Title: VIT_17s0000g04910, beta-aspartyl-peptidase in Vitis vinifera

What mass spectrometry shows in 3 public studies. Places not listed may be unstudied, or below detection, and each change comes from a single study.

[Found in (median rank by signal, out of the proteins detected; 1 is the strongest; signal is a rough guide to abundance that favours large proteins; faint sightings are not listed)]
  leaf petiole — rank 250 of 3900 (1 study)
  berry skin (Vitis vinifera with Vitis labrusca) — rank 130 of 820 (1 study)
  leaf petiole (Vitis vinifera with Grapevine red blotch virus) — rank 340 of 4000 (1 study)
  berry skin — rank 180 of 1000 (1 study)
  berry skin (Vitis vinifera with Vitis berlandieri with Vitis riparia) — rank 300 of 1000 (1 study)
  leaf — rank 1100 of 2900 (1 study)
  berry mesocarp — rank 810 of 1400 (1 study)
  leaf (Vitis vinifera with Grapevine red blotch virus) — rank 1200 of 3000 (1 study)
  young leaf (Vitis vinifera with Grapevine red blotch virus) — rank 1300 of 2400 (1 study)
  young leaf — rank 1300 of 2400 (1 study)

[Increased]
  veraison vs pre-veraison, in berry mesocarp of Niagara Rosada grapevine: 4.3-fold (n=3)
  post-veraison vs pre-veraison, in berry mesocarp of Niagara Rosada grapevine: 4.4-fold (n=3)